# conserved_domain_protein (SP_1546), Streptococcus pneumoniae [sp_1546]

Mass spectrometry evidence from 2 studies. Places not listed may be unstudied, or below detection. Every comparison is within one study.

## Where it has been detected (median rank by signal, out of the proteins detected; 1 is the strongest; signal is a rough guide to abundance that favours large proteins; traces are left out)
cultured cells: rank 160 of 1100 (2 studies, 130 to 180)

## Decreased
in vivo-mimicking metal medium (IVM-CDM) vs standard CDM, in Streptococcus pneumoniae strain BHN100 cultured to exponential phase: 1.8x (n=3)
in vivo-mimicking metal medium (IVM-CDM) vs standard CDM, in Streptococcus pneumoniae strain BHN418 cultured to exponential phase: 1.9x (n=3)